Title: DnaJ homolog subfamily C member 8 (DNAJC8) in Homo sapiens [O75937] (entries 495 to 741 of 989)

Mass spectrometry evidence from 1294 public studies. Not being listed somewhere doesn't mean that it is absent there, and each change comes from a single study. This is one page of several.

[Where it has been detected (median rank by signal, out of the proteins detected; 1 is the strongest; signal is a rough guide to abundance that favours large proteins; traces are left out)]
• pancreatic stellate cells; no. 1100 of 2800 (2 studies, 840 to 1400)
• prostate cancer organoids; no. 1800 of 7100 (1 study)
• Caco-2 cells; no. 1500 of 5200 (5 studies, 680 to 2400)
• stem cell-derived cardiomyocyte aggregates; no. 1300 of 4000 (1 study)
• iPSC-derived cardiomyocytes; no. 1600 of 6000 (7 studies, 470 to 2600)
• colorectal cancer organoids; no. 1700 of 6200 (3 studies, 1400 to 2500)
• CHLA-266 cells; no. 1100 of 2700 (1 study)
• A549-ACE2 cells (Homo sapiens with Severe acute respiratory syndrome-related coronavirus); no. 1600 of 5700 (1 study)
• colon submucosa/wall; no. 1200 of 3000 (1 study)
• hTERT-BJ-5ta fibroblasts; no. 1000 of 2300 (1 study)
• 786-O cells; no. 930 of 1900 (2 studies, 760 to 1100)
• HPAC cells; no. 1000 of 2400 (3 studies, 1000 to 1100)
• N/TERT-1 keratinocytes; no. 1800 of 6900 (1 study)
• dermal lymphatic endothelial cells; no. 1500 of 4600 (1 study)
• IMR-90 cells; no. 1900 of 7500 (1 study)
• breast tumor; no. 1500 of 4600 (5 studies, 1200 to 2200)
• A549-hACE2 cells (Homo sapiens with Severe acute respiratory syndrome coronavirus 2); no. 1800 of 6700 (1 study)
• breast; no. 1700 of 6600 (2 studies, 990 to 2500)
• breast cell lines; no. 1000 of 2300 (1 study)
• enteroids; no. 1700 of 6300 (1 study)
• ovary; no. 1300 of 3600 (2 studies, 1200 to 1400)
• monocyte-derived dendritic cells; no. 1000 of 2100 (1 study)
• LS174T cells; no. 1500 of 4700 (2 studies, 1100 to 1900)
• medulloblastoma; no. 1900 of 7700 (2 studies, 1500 to 2300)
• cortical organoids; no. 1500 of 4900 (4 studies, 1100 to 1800)
• Tig120 fibroblasts; no. 1300 of 3500 (1 study)
• HBEC3-KT cells; no. 1500 of 4600 (1 study)
• Capan-2 cells; no. 1100 of 2400 (3 studies, 930 to 1200)
• lung; no. 1400 of 4000 (8 studies, middle half 1200 to 1500)
• intestinal epithelial cell monolayers; no. 1600 of 5500 (1 study)
• HGEK-16 gingival keratinocytes (Homo sapiens with Aggregatibacter actinomycetemcomitans); no. 1300 of 3300 (1 study)
• skin; no. 1400 of 3700 (7 studies, 510 to 2000)
• iPSC-derived cardiac cells; no. 1800 of 6800 (1 study)
• HPAF-II cells; no. 1400 of 3800 (2 studies, 1300 to 1400)
• SUIT-2 cells; no. 1100 of 2300 (2 studies, 1000 to 1100)
• colon; no. 1500 of 4400 (7 studies, 290 to 1800)
• SQ20B cells; no. 1300 of 3200 (1 study)
• H4 cells; no. 1600 of 5100 (1 study)
• SeAx cells; no. 1300 of 3500 (1 study)
• 92-1 cells; no. 1200 of 2900 (1 study)
• BxPC-3 cells; no. 1300 of 3300 (3 studies)
• RPTEC/TERT1 cells; no. 1300 of 3300 (2 studies, 1100 to 1500)
• SK-BR-3 cells; no. 1700 of 5600 (3 studies, 940 to 2500)
• valve interstitial cells; no. 2000 of 7600 (1 study)
• olfactory mucosa; no. 1300 of 3300 (1 study)
• COR-L24 cells; no. 2100 of 8500 (1 study)
• A375R cells; no. 1700 of 5600 (1 study)
• HSMM-C3 cells; no. 1500 of 4100 (1 study)
• WaGa cells (Homo sapiens with Merkel cell polyomavirus); no. 1500 of 4200 (1 study)
• UPMD2 cells; no. 1300 of 3200 (1 study)
• JSQ-3 cells; no. 1300 of 3300 (1 study)
• adipose-derived stem cells; no. 1300 of 3100 (1 study)
• myoblasts (Homo sapiens with Zika virus); no. 1300 of 3300 (1 study)
• intestine; no. 1100 of 2200 (1 study)
• bone marrow stromal stem cells; no. 1400 of 3700 (1 study)
• blood neutrophils; no. 1500 of 4000 (7 studies, 630 to 1700)
• EGI-1 cells; no. 1800 of 5800 (1 study)
• KBM-7 cells; no. 2000 of 7500 (1 study)
• iPSC-derived endothelial cells; no. 1900 of 6700 (1 study)
• oral squamous cell carcinoma; no. 1600 of 4600 (1 study)
• kidney tubules; no. 1600 of 5000 (1 study)
• H1688 cells; no. 1100 of 2200 (1 study)
• urothelial tumoroids; no. 1500 of 3800 (1 study)
• A549 cells (Homo sapiens with Influenza B virus); no. 1700 of 5300 (1 study)
• ovarian clear cell carcinoma cells; no. 1900 of 6100 (1 study)
• LM3 cells; no. 1700 of 5300 (1 study)
• colon mucosa; no. 1500 of 3700 (4 studies, 1100 to 2200)
• HFE cells; no. 980 of 1700 (1 study)
• gingival fibroblasts (Homo sapiens with Human alphaherpesvirus 1); no. 1700 of 5200 (1 study)
• pancreatic β-like cell spheroids; no. 1200 of 2400 (1 study)
• dorsolateral prefrontal cortex; no. 1300 of 2800 (1 study)
• circulating osteoprogenitor cells; no. 1300 of 2900 (1 study)
• cartilage chondrocytes; no. 1300 of 3100 (1 study)
• prostate; no. 1700 of 4700 (2 studies, 1200 to 2100)
• H226 cells; no. 1400 of 3100 (1 study)
• MCF7-TR cells; no. 870 of 1300 (1 study)
• skin fibroblasts; no. 1600 of 4100 (9 studies, middle half 1300 to 1600)
• MDA-MB-468 cells; no. 1900 of 6200 (4 studies, 1200 to 2300)
• myoblasts; no. 1300 of 2700 (2 studies, 1200 to 1400)
• colon goblet cells; no. 2000 of 6800 (1 study)
• hepatic progenitor cells; no. 1400 of 3400 (1 study)
• astrocytes; no. 1600 of 4000 (3 studies, 920 to 2200)
• glomeruli; no. 1500 of 3800 (2 studies, 1000 to 2100)
• OE19 cells; no. 1400 of 3200 (1 study)
• A549 cells (Homo sapiens with Human adenovirus C serotype 5); no. 1900 of 5600 (1 study)
• lung tumor; no. 1700 of 4700 (5 studies, 1500 to 2100)
• NUGC-4 cells; no. 1200 of 2300 (1 study)
• esophagus; no. 1900 of 5800 (3 studies, 1800 to 2100)
• urothelial cells; no. 2200 of 7500 (1 study)
• PC-3 and PC-3M cells; no. 1300 of 2600 (1 study)
• iPSC-derived neurons; no. 2100 of 6800 (6 studies, 770 to 3100)
• tonsil; no. 1500 of 3600 (2 studies, 1300 to 1700)
• BT-474 cells; no. 1900 of 5800 (4 studies, 1300 to 2500)
• Hs 766T cells; no. 1200 of 2400 (2 studies, 800 to 1700)
• left atrium; no. 1900 of 5300 (1 study)
• MKN45 cells; no. 1300 of 2400 (1 study)
• BT40 cells; no. 1700 of 4600 (1 study)
• monocyte-derived macrophages; no. 1900 of 5700 (7 studies, 1000 to 2400)
• urothelial cells (Homo sapiens with BK polyomavirus); no. 2200 of 7500 (1 study)
• MO3.13 cells; no. 1100 of 1800 (2 studies)
• BE(2)-C cells; no. 1900 of 5400 (2 studies, 1400 to 2400)
• cerebellum; no. 1600 of 3700 (4 studies, 1200 to 1900)
• granulosa cells; no. 1700 of 4600 (3 studies, 1700 to 2600)
• dermal fibroblasts; no. 1900 of 5300 (10 studies, middle half 1500 to 2100)
• pancreatic stroma; no. 1200 of 2000 (1 study)
• cortical neurons; no. 1200 of 2200 (1 study)
• liver spheroids; no. 2000 of 5900 (1 study)
• BT12 cells; no. 1300 of 2400 (1 study)
• AsPC-1 cells; no. 1600 of 4000 (3 studies, 1200 to 1800)
• ovarian carcinoma; no. 1700 of 4400 (1 study)
• gastric tumor tissue immune cells; no. 1100 of 1600 (1 study)
• neuroepithelial stem cells; no. 1500 of 3200 (1 study)
• chorionic villi; no. 1000 of 1500 (1 study)
• exocrine pancreas; no. 2000 of 5800 (2 studies, 1600 to 2400)
• medulloblastoma tumor; no. 2400 of 8300 (1 study)
• podocytes; no. 1400 of 2700 (2 studies, 1100 to 1600)
• A673 cells; no. 2000 of 5900 (2 studies, 1700 to 2400)
• adrenal medulla; no. 1300 of 2400 (1 study)
• jejunal enterocytes; no. 2100 of 6200 (1 study)
• glioblastoma stem cells; no. 1500 of 3400 (1 study)
• PSN1 cells; no. 2500 of 8900 (1 study)
• DKFZ-BT40 cells; no. 2000 of 5600 (1 study)
• interventricular septum; no. 1900 of 5400 (1 study)
• intrahepatic cholangiocarcinoma cell lines; no. 1400 of 2700 (1 study)
• CFPAC-1 cells; no. 1200 of 2200 (2 studies, 1200 to 1300)
• lung microvascular endothelial cells; no. 1800 of 4600 (1 study)
• cholangiocytes; no. 2300 of 7500 (1 study)
• SGBS preadipocytes; no. 1400 of 2600 (1 study)
• urinary bladder; no. 1800 of 4600 (1 study)
• Caki-2 cells; no. 1500 of 3300 (1 study)
• iPSC-derived macrophages; no. 1800 of 4500 (4 studies, 1400 to 2600)
• exocrine pancreas parenchyma; no. 1300 of 2500 (1 study)
• colorectal tumor; no. 1900 of 5100 (4 studies, 970 to 2200)
• H4 neuroglioma cells; no. 1600 of 3500 (1 study)
• placental villi; no. 1500 of 3200 (1 study)
• patient-derived tumoroids; no. 2200 of 6600 (1 study)
• NCI-H929 cells; no. 2500 of 8500 (1 study)
• foreskin fibroblasts; no. 1500 of 3000 (3 studies, 1000 to 1700)
• OVCAR-3 cells; no. 2300 of 7300 (3 studies, 850 to 3000)
• MKN cells; no. 1300 of 2200 (1 study)
• ascending colon; no. 1300 of 2300 (1 study)
• C1R cells; no. 1300 of 2200 (1 study)
• lymph node; no. 1200 of 2000 (1 study)
• bronchial epithelial cells (Homo sapiens with Severe acute respiratory syndrome-related coronavirus); no. 2000 of 5400 (1 study)
• right atrium; no. 2000 of 5200 (2 studies, 1800 to 2200)
• kidney; no. 1700 of 3800 (4 studies, 1100 to 2100)
• bone marrow mesenchymal stromal cells; no. 1900 of 4800 (2 studies, 1600 to 2300)
• DKFZ-BT66 cells; no. 2100 of 5700 (1 study)
• OV231 cells; no. 2400 of 7200 (1 study)
• esophageal epithelium; no. 1400 of 2500 (1 study)
• NUGC cells; no. 1300 of 2200 (1 study)
• hepatic stellate cells; no. 2300 of 6400 (1 study)
• 1411H cells; no. 1300 of 2100 (1 study)
• thyroid; no. 1200 of 1900 (1 study)
• epidermis of skin equivalent; no. 1700 of 3700 (1 study)
• NCI-H292 cells; no. 2200 of 6000 (1 study)
• iPSC-derived astrocytes; no. 2400 of 6800 (4 studies, 1900 to 2400)
• LS1034 cells; no. 2500 of 7900 (1 study)
• bone marrow reticulocytes; no. 1200 of 1700 (1 study)
• fibroblastic foci; no. 1500 of 2700 (1 study)
• HepaRG cells; no. 1400 of 2200 (1 study)
• amniotic fluid cells; no. 1500 of 2700 (1 study)
• jejunal mucosa; no. 2300 of 6400 (1 study)
• bronchial epithelial cells (Homo sapiens with Severe acute respiratory syndrome coronavirus 2); no. 2100 of 5400 (1 study)
• trophectoderm stem cells; no. 1600 of 3000 (1 study)
• placenta; no. 1500 of 2500 (1 study)
• primary hepatocytes; no. 2200 of 5400 (2 studies, 2100 to 2200)
• placental villi (Homo sapiens with Zika virus); no. 1700 of 3200 (1 study)
• meibomian gland carcinoma cells; no. 1800 of 3800 (1 study)
• diffuse intrinsic pontine glioma cells; no. 1500 of 2600 (1 study)
• monocyte-derived mature dendritic cells; no. 1800 of 3900 (1 study)
• ACH-3P cells; no. 1500 of 2600 (1 study)
• HCCLM3 cells; no. 2300 of 5800 (1 study)
• paraganglioma; no. 1800 of 3500 (1 study)
• dental pulp stem cells; no. 2000 of 4400 (1 study)
• rectal cancer; no. 1900 of 4000 (1 study)
• coronary artery smooth muscle cells; no. 1800 of 3600 (2 studies, 1700 to 1900)
• MDA-MB-231-LM2 cells; no. 2200 of 5600 (1 study)
• adrenal gland; no. 2400 of 6300 (3 studies, 1500 to 2800)
• BJ fibroblasts; no. 1500 of 2500 (1 study)
• soleus muscle; no. 2100 of 4700 (2 studies, 2000 to 2100)
• hepatocyte-like cells; no. 1700 of 3300 (1 study)
• high-grade glioma; no. 1800 of 3500 (2 studies, 1500 to 2100)
• pancreatic tumor epithelium; no. 1700 of 3200 (1 study)
• cytotrophoblast progenitor cells; no. 1700 of 2900 (1 study)
• cardiac fibroblasts; no. 1700 of 3200 (2 studies, 1600 to 1800)
• OE33 cells; no. 2100 of 4600 (2 studies, 1800 to 2300)
• cultured adipocytes; no. 2400 of 6000 (1 study)
• MFM223 and MDA-MB-231 cells; no. 2600 of 6900 (1 study)
• epithelial cells; no. 1700 of 2900 (1 study)
• kidney cortex; no. 2100 of 4600 (2 studies, 1900 to 2300)
• induced hepatocytes; no. 2400 of 5900 (1 study)
• NIH:OVCAR-3 cells; no. 2200 of 4900 (1 study)
• differentiated neurons; no. 1800 of 3200 (1 study)
• mature monocyte-derived dendritic cells; no. 1900 of 3800 (1 study)
• hippocampal graft (Homo sapiens with Mus musculus); no. 2800 of 7600 (1 study)
• heart; no. 1900 of 3500 (2 studies, 1000 to 2700)
• glioblastoma tumor; no. 1800 of 3100 (1 study)
• brown adipocytes; no. 1800 of 3100 (1 study)
• urothelial tumor cells; no. 2000 of 3700 (1 study)
• monocyte-derived mature dendritic cells (Homo sapiens with Human alphaherpesvirus 2); no. 2000 of 3900 (1 study)
• bronchial epithelial cells; no. 2000 of 3700 (3 studies, 860 to 2500)
• vertebra bone marrow; no. 2400 of 5400 (1 study)
• liver metastasis; no. 2700 of 7000 (1 study)
• PL45 cells; no. 1600 of 2500 (1 study)
• skeletal muscle; no. 2300 of 5100 (1 study)
• olfactory neuroepithelial cells; no. 1800 of 2900 (1 study)
• 3D bone model; no. 1900 of 3300 (1 study)
• cardiac organoids; no. 2400 of 5200 (2 studies, 2300 to 2400)
• monocyte-derived mature dendritic cells (Homo sapiens with Human alphaherpesvirus 1); no. 2000 of 3900 (1 study)
• colorectal adenoma; no. 2400 of 5200 (2 studies, 2000 to 2700)
• carotid atherosclerotic plaque; no. 2200 of 4400 (1 study)
• honeycomb cyst airway; no. 2000 of 3500 (1 study)
• naive pluripotent stem cells; no. 2200 of 4300 (1 study)
• hepatocytes; no. 2200 of 4100 (7 studies, 1700 to 3200)
• skin organoid epidermis; no. 2900 of 7100 (1 study)
• UPMM3 cells; no. 1900 of 3200 (1 study)
• cerebral cortex; no. 2600 of 5600 (3 studies, 2500 to 3400)
• articular chondrocytes; no. 3000 of 7200 (1 study)
• macrophages; no. 2200 of 3900 (1 study)
• QH cells; no. 2100 of 3500 (1 study)
• UPMM2 cells; no. 2000 of 3000 (1 study)
• PEO1 cells; no. 2900 of 6300 (1 study)
• liver; no. 2600 of 4800 (14 studies, middle half 1800 to 3000)
• myocardium; no. 2900 of 6000 (1 study)
• anterior lens capsule; no. 2800 of 5500 (1 study)
• mature monocyte-derived dendritic cells (Homo sapiens with human herpesvirus 2); no. 2300 of 3800 (1 study)
• CuFi-5 cells; no. 2300 of 3700 (1 study)
• IMR-32 cells; no. 2100 of 3200 (1 study)
• skull bone marrow; no. 2500 of 4300 (1 study)
• femoral artery; no. 2300 of 3600 (1 study)
• mature monocyte-derived dendritic cells (Homo sapiens with human herpesvirus 1); no. 2400 of 3800 (1 study)
• temporal lobe; no. 2400 of 3800 (1 study)
• HFFF-TERT fibroblasts (Homo sapiens with human cytomegalovirus); no. 3000 of 5800 (1 study)
• ileum; no. 2300 of 3500 (1 study)
• stratum corneum; no. 2300 of 3500 (1 study)
• left ventricle; no. 3000 of 5600 (4 studies, 1800 to 3700)
• hippocampus; no. 2700 of 4700 (2 studies, 2300 to 3200)
• jejunal enteroids; no. 3300 of 6700 (1 study)
• cultured breast cell line; no. 3400 of 6900 (1 study)
• perirhinal cortex; no. 2900 of 4900 (1 study)
• entorhinal cortex; no. 2900 of 4800 (1 study)
• QBI-293 cells; no. 3400 of 7000 (1 study)
• white matter; no. 3400 of 6900 (1 study)
• dentate gyrus; no. 2900 of 4900 (1 study)
• intestinal organoid monolayers (Homo sapiens with microbial community); no. 3300 of 6300 (1 study)
• craniopharyngioma; no. 3100 of 5300 (1 study)